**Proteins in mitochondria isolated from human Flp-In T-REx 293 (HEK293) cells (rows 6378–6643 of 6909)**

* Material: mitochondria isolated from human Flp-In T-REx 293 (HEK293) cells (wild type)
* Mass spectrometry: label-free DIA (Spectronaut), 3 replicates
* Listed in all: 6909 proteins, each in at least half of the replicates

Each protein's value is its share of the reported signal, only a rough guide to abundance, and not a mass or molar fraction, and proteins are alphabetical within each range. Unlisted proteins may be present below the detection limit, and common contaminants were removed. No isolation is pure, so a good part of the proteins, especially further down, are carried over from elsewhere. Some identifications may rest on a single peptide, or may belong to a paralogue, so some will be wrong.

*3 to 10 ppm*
* ABCC10, ATP-binding cassette sub-family C member 10
* ABHD18, Protein ABHD18
* ABL1, Tyrosine-protein kinase ABL1
* ACBD4, Acyl-CoA-binding domain-containing protein 4
* ACTR8, Actin-related protein 8
* ACVR2B, Activin receptor type-2B
* ADAM11, Disintegrin and metalloproteinase domain-containing protein 11
* ADGRG6, Adhesion G-protein coupled receptor G6
* AHCTF1, Protein ELYS
* AKAP11, A-kinase anchor protein 11
* ANXA3, Annexin A3
* APPL2, DCC-interacting protein 13-beta
* APTX, Aprataxin
* ARFGEF1, Brefeldin A-inhibited guanine nucleotide-exchange protein 1
* ARMC8, Armadillo repeat-containing protein 8
* ASPHD2, Aspartate beta-hydroxylase domain-containing protein 2
* ATG2B, Autophagy-related protein 2 homolog B
* ATL3, Atlastin-3
* ATR, Serine/threonine-protein kinase ATR
* ATRIP, ATR-interacting protein
* ATRNL1, Attractin-like protein 1
* AXIN1, Axin-1
* BABAM1, BRISC and BRCA1-A complex member 1
* BEND3, BEN domain-containing protein 3
* BLTP3A, Bridge-like lipid transfer protein family member 3A
* BMPR2, Bone morphogenetic protein receptor type-2
* BNIP3L, BCL2/adenovirus E1B 19 kDa protein-interacting protein 3-like
* BTBD1, BTB/POZ domain-containing protein 1
* BUD23, 18S rRNA (guanine-N(7))-methyltransferase
* C11orf52, Uncharacterized protein C11orf52
* CAPN15, Calpain-15
* CARD10, Caspase recruitment domain-containing protein 10
* CASC3, Protein CASC3
* CASD1, N-acetylneuraminate (7)9-O-acetyltransferase
* CASP8, Caspase-8
* CC2D2A, Coiled-coil and C2 domain-containing protein 2A
* CCDC18, Coiled-coil domain-containing protein 18
* CCDC186, Coiled-coil domain-containing protein 186
* CCNT1, Cyclin-T1
* CDCA2, Cell division cycle-associated protein 2
* CDK13, Cyclin-dependent kinase 13
* CDR2L, Cerebellar degeneration-related protein 2-like
* CEND1, Cell cycle exit and neuronal differentiation protein 1
* CFAP36, Cilia- and flagella-associated protein 36
* CHAC2, Glutathione-specific gamma-glutamylcyclotransferase 2
* CHD3, Chromodomain-helicase-DNA-binding protein 3
* CHD7, Chromodomain-helicase-DNA-binding protein 7
* CHEK2, Serine/threonine-protein kinase Chk2
* CIZ1, Cip1-interacting zinc finger protein
* COL25A1, Collagen alpha-1(XXV) chain
* COMMD1, COMM domain-containing protein 1
* CPAP, Centrosomal P4.1-associated protein
* CPSF4, Cleavage and polyadenylation specificity factor subunit 4
* CRBN, Protein cereblon
* CRYBG1, Beta/gamma crystallin domain-containing protein 1
* CRYBG3, Very large A-kinase anchor protein
* CTR9, RNA polymerase-associated protein CTR9 homolog
* CTU1, Cytoplasmic tRNA 2-thiolation protein 1
* CWC22, Pre-mRNA-splicing factor CWC22 homolog
* CYB5R4, Cytochrome b5 reductase 4
* DAGLA, Diacylglycerol lipase-alpha
* DEF8, Differentially expressed in FDCP 8 homolog
* DHRS2, Dehydrogenase/reductase SDR family member 2, mitochondrial
* DHRSX, Polyprenol dehydrogenase
* DHX33, ATP-dependent RNA helicase DHX33
* DHX37, Probable ATP-dependent RNA helicase DHX37
* DHX40, Probable ATP-dependent RNA helicase DHX40
* DISP1, Protein dispatched homolog 1
* DMKN, Dermokine
* DMXL2, DmX-like protein 2
* DOCK1, Dedicator of cytokinesis protein 1
* DOCK8, Dedicator of cytokinesis protein 8
* DONSON, Protein downstream neighbor of Son
* DPP9, Dipeptidyl peptidase 9
* DPYSL4, Dihydropyrimidinase-related protein 4
* DUSP11, RNA/RNP complex-1-interacting phosphatase
* DUSP12, Dual specificity protein phosphatase 12
* DUSP22, Dual specificity protein phosphatase 22
* DYNC2I2, Cytoplasmic dynein 2 intermediate chain 2
* DYNC2LI1, Cytoplasmic dynein 2 light intermediate chain 1
* DZIP1, Cilium assembly protein DZIP1
* EDEM1, ER degradation-enhancing alpha-mannosidase-like protein 1
* EDEM2, ER degradation-enhancing alpha-mannosidase-like protein 2
* EDRF1, Erythroid differentiation-related factor 1
* EIF2AK4, eIF-2-alpha kinase GCN2
* ENPP2, Autotaxin
* ENTPD7, Ectonucleoside triphosphate diphosphohydrolase 7
* ESF1, ESF1 homolog
* EXOSC2, Exosome complex component RRP4
* EXPH5, Exophilin-5
* FAAH2, Fatty-acid amide hydrolase 2
* FADD, FAS-associated death domain protein
* FAM76B, Protein FAM76B
* FAM83D, Protein FAM83D
* FANCG, Fanconi anemia group G protein
* FBN1, Fibrillin-1
* FBXO9, F-box only protein 9
* FEZ2, Fasciculation and elongation protein zeta-2
* FOXJ3, Forkhead box protein J3
* FUT4, Alpha-(1,3)-fucosyltransferase 4
* GAMT, Guanidinoacetate N-methyltransferase
* GAP43, Neuromodulin
* GGNBP2, Gametogenetin-binding protein 2
* GNE, Bifunctional UDP-N-acetylglucosamine 2-epimerase/N-acetylmannosamine kinase
* GPRASP2, G-protein coupled receptor-associated sorting protein 2
* GTF2E2, Transcription initiation factor IIE subunit beta
* HACD1, Very-long-chain (3R)-3-hydroxyacyl-CoA dehydratase 1
* HDAC6, Protein deacetylase HDAC6
* HDHD2, Haloacid dehalogenase-like hydrolase domain-containing protein 2
* HEMK1, MTRF1L release factor glutamine methyltransferase
* HERC1, Probable E3 ubiquitin-protein ligase HERC1
* HERC5, E3 ISG15--protein ligase HERC5
* HYAL2, Hyaluronidase-2
* IBTK, Inhibitor of Bruton tyrosine kinase
* IFFO1, Non-homologous end joining factor IFFO1
* IKBKB, Inhibitor of nuclear factor kappa-B kinase subunit beta
* IL27RA, Interleukin-27 receptor subunit alpha
* JAG1, Protein jagged-1
* KCMF1, E3 ubiquitin-protein ligase KCMF1
* KCTD6, BTB/POZ domain-containing protein KCTD6
* KIF15, Kinesin-like protein KIF15
* KIF1B, Kinesin-like protein KIF1B
* KIF1C, Kinesin-like protein KIF1C
* KIF20A, Kinesin-like protein KIF20A
* KIF20B, Kinesin-like protein KIF20B
* KIF3B, Kinesin-like protein KIF3B
* KIF5A, Kinesin heavy chain isoform 5A
* KMT2B, Histone-lysine N-methyltransferase 2B
* LARP7, La-related protein 7
* LCOR, Ligand-dependent corepressor
* LGALSL, Galectin-related protein
* LRP12, Low-density lipoprotein receptor-related protein 12
* LRP4, Low-density lipoprotein receptor-related protein 4
* LTBP3, Latent-transforming growth factor beta-binding protein 3
* MAPK7, Mitogen-activated protein kinase 7
* MAPKAPK2, MAP kinase-activated protein kinase 2
* MASTL, Serine/threonine-protein kinase greatwall
* MCC, Colorectal mutant cancer protein
* MCF2L, Guanine nucleotide exchange factor DBS
* MCM3AP, Germinal-center associated nuclear protein
* MED1, Mediator of RNA polymerase II transcription subunit 1
* MED17, Mediator of RNA polymerase II transcription subunit 17
* MEF2D, Myocyte-specific enhancer factor 2D
* MFHAS1, Malignant fibrous histiocytoma-amplified sequence 1
* MGA, MAX gene-associated protein
* MIEF2, Mitochondrial dynamics protein MID49
* MIIP, Migration and invasion-inhibitory protein
* MITD1, MIT domain-containing protein 1
* MLLT3, Protein AF-9
* MON1A, Vacuolar fusion protein MON1 homolog A
* MR1, Major histocompatibility complex class I-related protein 1
* MREG, Melanoregulin
* MTCL2, Microtubule cross-linking factor 2
* MTSS2, Protein MTSS 2
* MTUS1, Microtubule-associated tumor suppressor 1
* MVK, Mevalonate kinase
* N4BP2, NEDD4-binding protein 2
* NAV1, Neuron navigator 1
* NBEA, Neurobeachin
* NCAPD3, Condensin-2 complex subunit D3
* NCAPH2, Condensin-2 complex subunit H2
* NOM1, Nucleolar MIF4G domain-containing protein 1
* NOP9, Nucleolar protein 9
* NSD2, Histone-lysine N-methyltransferase NSD2
* NSUN6, tRNA (cytosine(72)-C(5))-methyltransferase NSUN6
* OPHN1, Oligophrenin-1
* OTUD3, OTU domain-containing protein 3
* PAK1IP1, p21-activated protein kinase-interacting protein 1
* PCF11, Pre-mRNA cleavage complex 2 protein Pcf11
* PCYT2, Ethanolamine-phosphate cytidylyltransferase
* PHAF1, Phagosome assembly factor 1
* PHF14, PHD finger protein 14
* PIGB, GPI alpha-1,2-mannosyltransferase 3
* PITHD1, PITH domain-containing protein 1
* POLE2, DNA polymerase epsilon subunit 2
* POLR1A, DNA-directed RNA polymerase I subunit RPA1
* POMT2, Protein O-mannosyl-transferase 2
* PPM1B, Protein phosphatase 1B
* PPP1R11, E3 ubiquitin-protein ligase PPP1R11
* PPP1R35, Protein phosphatase 1 regulatory subunit 35
* PPP2R3C, Serine/threonine-protein phosphatase 2A regulatory subunit B'' subunit gamma
* PPP3CB, Serine/threonine-protein phosphatase 2B catalytic subunit beta isoform
* PRR36, Proline-rich protein 36
* PSME3IP1, PSME3-interacting protein
* PSME4, Proteasome activator complex subunit 4
* PSRC1, Proline/serine-rich coiled-coil protein 1
* PTPN6, Tyrosine-protein phosphatase non-receptor type 6
* PUS7, Pseudouridylate synthase 7 homolog
* PXN, Paxillin
* QPCT, Glutaminyl-peptide cyclotransferase
* QSER1, Glutamine and serine-rich protein 1
* RALGAPA2, Ral GTPase-activating protein subunit alpha-2
* RBM47, RNA-binding protein 47
* RC3H1, Roquin-1
* REPIN1, DNA-binding protein REPIN1
* RICTOR, Rapamycin-insensitive companion of mTOR
* RLIG1, RNA ligase 1
* RNASEH1, Ribonuclease H1
* RNF14, E3 ubiquitin-protein ligase RNF14
* RPAP1, RNA polymerase II-associated protein 1
* RRP36, Ribosomal RNA processing protein 36 homolog
* RRP7A, Ribosomal RNA-processing protein 7 homolog A
* RSF1, Remodeling and spacing factor 1
* RTTN, Rotatin
* RWDD1, RWD domain-containing protein 1
* SCLT1, Sodium channel and clathrin linker 1
* SCML1, Sex comb on midleg-like protein 1
* SEL1L3, Protein sel-1 homolog 3
* SELENBP1, Methanethiol oxidase
* SEMA4F, Semaphorin-4F
* SEPTIN10, Septin-10
* SERPINB1, Leukocyte elastase inhibitor
* SETD7, Histone-lysine N-methyltransferase SETD7
* SH3KBP1, SH3 domain-containing kinase-binding protein 1
* SH3PXD2A, SH3 and PX domain-containing protein 2A
* SHROOM3, Protein Shroom3
* SLC1A2, Excitatory amino acid transporter 2
* SLC25A37, Mitoferrin-1
* SLC25A39, Mitochondrial glutathione transporter SLC25A39
* SLC26A11, Sodium-independent sulfate anion transporter
* SMAP, Small acidic protein
* SMG6, Telomerase-binding protein EST1A
* SMG7, Nonsense-mediated mRNA decay factor SMG7
* SMURF1, E3 ubiquitin-protein ligase SMURF1
* SMYD5, Protein-lysine N-trimethyltransferase SMYD5
* SP3, Transcription factor Sp3
* SPATA24, Spermatogenesis-associated protein 24
* SPATS2L, SPATS2-like protein
* SPRY4, Protein sprouty homolog 4
* ST3GAL5, Lactosylceramide alpha-2,3-sialyltransferase
* STK38, Serine/threonine-protein kinase 38
* TACC2, Transforming acidic coiled-coil-containing protein 2
* TANC2, Protein TANC2
* TANK, TRAF family member-associated NF-kappa-B activator
* TATDN3, Deoxyribonuclease TATDN3
* TCF12, Transcription factor 12
* TCF20, Transcription factor 20
* TMEM14C, Transmembrane protein 14C
* TMEM260, Protein O-mannosyl-transferase TMEM260
* TMEM39B, Transmembrane protein 39B
* TNFRSF12A, Tumor necrosis factor receptor superfamily member 12A
* TPCN1, Two pore channel protein 1
* TRIM32, E3 ubiquitin-protein ligase TRIM32
* TSPYL1, Testis-specific Y-encoded-like protein 1
* TTC21B, Tetratricopeptide repeat protein 21B
* TTC27, Tetratricopeptide repeat protein 27
* TTC7A, Tetratricopeptide repeat protein 7A
* TUBGCP5, Gamma-tubulin complex component 5
* TUBGCP6, Gamma-tubulin complex component 6
* TUT7, Terminal uridylyltransferase 7
* UBR1, E3 ubiquitin-protein ligase UBR1
* UMAD1, UBAP1-MVB12-associated (UMA)-domain containing protein 1
* USP13, Ubiquitin carboxyl-terminal hydrolase 13
* VHL, von Hippel-Lindau disease tumor suppressor
* VSTM4, V-set and transmembrane domain-containing protein 4
* YPEL5, Protein yippee-like 5
* ZBTB21, Zinc finger and BTB domain-containing protein 21
* ZBTB33, Transcriptional regulator Kaiso
* ZFAND1, AN1-type zinc finger protein 1
* ZFP64, Zinc finger protein 64
* ZFYVE1, Zinc finger FYVE domain-containing protein 1
* ZNF143, Zinc finger protein 143
* ZNF24, Zinc finger protein 24
* ZNF687, Zinc finger protein 687
* ZNG1A, Zinc-regulated GTPase metalloprotein activator 1A
* ZWILCH, Protein zwilch homolog